**Homo sapiens KCNIP1 A-type potassium channel modulatory protein KCNIP1 [Q9NZI2]**

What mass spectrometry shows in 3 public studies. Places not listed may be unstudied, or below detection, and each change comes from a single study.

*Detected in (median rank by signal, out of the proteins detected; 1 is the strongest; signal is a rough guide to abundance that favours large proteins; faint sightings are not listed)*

LGG275 astrocytoma cells [rank 2600 of 5300 (1 study)]
white matter [rank 4200 of 6900 (1 study)]

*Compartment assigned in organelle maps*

plasma membrane [iNeurons]

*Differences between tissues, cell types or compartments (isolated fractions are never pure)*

sorted cells of the IDH1-mutant astrocytoma-derived line LGG275 after growth factor withdrawal | CD44-negative GLAST-negative oligodendrocyte-like cells vs CD44-positive GLAST-positive astrocyte-like cells | 2.4-fold lower (n=3)